Title: TUBA1D (Tubulin alpha-1D chain) in Bos taurus [Q2HJ86]

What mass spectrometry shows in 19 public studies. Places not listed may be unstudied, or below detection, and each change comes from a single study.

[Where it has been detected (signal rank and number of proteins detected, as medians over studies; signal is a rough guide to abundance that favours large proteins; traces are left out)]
- testis: rank 29 of 4400 (1 study)
- oocytes: rank 37 of 560 (1 study)
- milk somatic cells: rank 110 of 1500 (1 study)
- vitreous humor: rank 220 of 1200 (1 study)
- corpus luteum: rank 270 of 1700 (1 study)
- anterior pituitary: rank 660 of 3800 (1 study)
- sperm: rank 610 of 2100 (2 studies, 16 to 1200)
- cerebral cortex: rank 550 of 1200 (1 study)
- liver: rank 440 of 720 (1 study)
- blastocyst: rank 820 of 2000 (1 study)

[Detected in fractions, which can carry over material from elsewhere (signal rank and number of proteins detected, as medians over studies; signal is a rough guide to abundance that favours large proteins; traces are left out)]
- rod outer segments, membranes: rank 5 of 2900 (1 study)
- endometrium, decellularized extracellular matrix: rank 7 of 1900 (1 study)
- ovarian cortex, decellularized extracellular matrix: rank 7 of 1900 (1 study)
- oviduct, decellularized extracellular matrix: rank 9 of 2500 (1 study)
- ovarian medulla, decellularized extracellular matrix: rank 9 of 2200 (1 study)
- lens cortex, insoluble fraction: rank 21 of 1200 (1 study)
- retinal rod outer segment discs, membranes: rank 13 of 380 (1 study)
- liver, membranes: rank 28 of 1000 (1 study)
- retinal rod outer segment discs, soluble fraction: rank 11 of 140 (1 study)
- uterine fluid, extracellular vesicles: rank 44 of 2100 (1 study)
- vitreous humor, extracellular vesicles: rank 42 of 970 (1 study)
- blood serum, filter-retained particles: rank 150 of 1100 (1 study)

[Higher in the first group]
- TNFα/IL-6/sIL-6R cytokines vs untreated — culture medium of knee articular cartilage explants from 1-2-week-old calves — 1.8-fold (n=3)

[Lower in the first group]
- estrous cycle day 8-12 vs day 5-7 — corpus luteum of German Fleckvieh dairy cows — 1.6-fold (n=8)